== PA0861 EAL domain-containing protein in Pseudomonas aeruginosa ==

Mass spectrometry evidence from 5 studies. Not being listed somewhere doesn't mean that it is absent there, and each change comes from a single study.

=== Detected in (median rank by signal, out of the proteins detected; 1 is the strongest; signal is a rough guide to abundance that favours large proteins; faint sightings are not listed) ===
cultured cells; rank 1600 of 3900 (3 studies, 1600 to 1800)
cultured cells (Pseudomonas aeruginosa with Pseudomonas phage WCHPA-P1); rank 1600 of 3400 (1 study)

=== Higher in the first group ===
Pseudomonas aeruginosa clinical isolate LESB58 grown in cation-adjusted Mueller-Hinton broth; carbenicillin (4 h) vs untreated 4 h control: 4x (n=4)